Arabidopsis thaliana Cytochrome P450 71A22 (CYP71A22)

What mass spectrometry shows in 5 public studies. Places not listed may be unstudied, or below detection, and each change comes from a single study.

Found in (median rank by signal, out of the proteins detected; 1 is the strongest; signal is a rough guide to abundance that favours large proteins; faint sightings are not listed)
whole plant [#5000 of 7500 (2 studies, 2900 to 7000)]

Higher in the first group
pNHP2 line vs wild type — leaves of 28-day-old Arabidopsis thaliana plants — 3.4x (n=3)
150 mM NaCl for 2 days vs untreated, in Col-0 — seedlings of Arabidopsis thaliana Col-0 — 2.7x (n=3)

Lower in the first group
Cvi-0 vs Col-0, freshly harvested seeds, monosomal fraction — seeds of Arabidopsis thaliana accession Cvi-0 vs seeds of Arabidopsis thaliana accession Col-0 — quantified only in Col FH mono (n=3)